Prefoldin subunit 6 (PFDN6) in Macaca mulatta

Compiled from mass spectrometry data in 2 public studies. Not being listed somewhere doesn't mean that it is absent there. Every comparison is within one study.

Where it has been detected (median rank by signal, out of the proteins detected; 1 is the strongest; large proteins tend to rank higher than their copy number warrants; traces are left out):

* hypothalamus; no. 1300 of 6100 (1 study)
* thymus; no. 1700 of 6800 (1 study)

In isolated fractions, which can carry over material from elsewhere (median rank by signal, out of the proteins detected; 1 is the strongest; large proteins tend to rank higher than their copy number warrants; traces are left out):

* prefrontal cortex, heat-stable fraction; no. 220 of 1200 (1 study)